# Dimethylsulfoniopropionate

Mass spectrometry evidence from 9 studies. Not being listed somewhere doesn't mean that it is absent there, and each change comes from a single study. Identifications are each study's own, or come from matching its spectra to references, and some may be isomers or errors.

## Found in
sea ice (microbial community)  2 studies
seawater (microbial community)  2 studies
cultured cells (Fragilariopsis cylindrus)  1 study
cultured cells (Navicula perminuta)  1 study
cultured cells (Nitzschia lecointei)  1 study
cultured cells (Prochlorococcus marinus)  1 study
cultured cells (Prochlorococcus marinus with Prochlorococcus phage P-SSP7)  1 study
open ocean surface seawater (microbial community)  1 study
open ocean seawater (microbial community)  1 study
coastal seawater (microbial community)  1 study
surface seawater (microbial community)  1 study
deep chlorophyll maximum (microbial community)  1 study
oceanic water column (microbial community)  1 study

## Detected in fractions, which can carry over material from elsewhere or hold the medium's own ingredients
surface seawater, particulate matter (microbial community)  1 study

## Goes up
axenic cultures of the Antarctic sea-ice diatom Nitzschia lecointei | salinity 40 vs salinity 32, at 4 °C | 1.7x (n=3)
non-axenic Prochlorococcus MED4 cultures with associated heterotrophic bacteria | high-dose P-SSP7 infection vs no virus, 24 h | 2.8x (n=3)
non-axenic Prochlorococcus MED4 cultures with associated heterotrophic bacteria | high-dose P-SSP7 infection vs no virus, 36 h | 2.3x (n=3)
non-axenic Prochlorococcus MED4 cultures with associated heterotrophic bacteria | high-dose P-SSP7 infection vs no virus, 48 h | 2.4x (n=3)
particulate matter collected on 0.2 µm filters from surface seawater off Hawai'i Island | geothermally impacted station 2 vs station 4 | 9.9x (n=3)

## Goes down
axenic cultures of the sea-ice diatom Nitzschia lecointei | 4 °C vs -1 °C, both at salinity 32 | 1.7x (n=3)
particulate microbial community from surface seawater (15 m) of the North Pacific Subtropical Gyre | 02:00 vs 14:00 sampling time | 2.2x (n=20)
particulate matter from incubated surface seawater microbial community, western Antarctic Peninsula | 3 °C and salinity 21 vs 0 °C and salinity 35 | 11x (n=3)
suspended particulate matter from the North Pacific Subtropical Gyre collected on 0.2 um filters | anticyclonic vs cyclonic eddy center, 10 m above deep chlorophyll maximum | 4x (n=3)
suspended particulate matter from the North Pacific Subtropical Gyre collected on 0.2 um filters | anticyclonic vs cyclonic eddy center, 20 m above deep chlorophyll maximum | 4.1x (n=3)
suspended particulate matter from the North Pacific Subtropical Gyre collected on 0.2 um filters | anticyclonic vs cyclonic eddy center, 20 m below deep chlorophyll maximum | 2.8x (n=3)

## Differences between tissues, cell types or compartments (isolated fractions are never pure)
suspended particulate matter from the North Pacific Subtropical Gyre collected on 0.2 um filters | deep chlorophyll maximum vs surface | 2.2x lower (n=33)
suspended particulate matter from the North Pacific Subtropical Gyre collected on 0.2 um filters | 175 m vs deep chlorophyll maximum | 2.3x lower (n=33)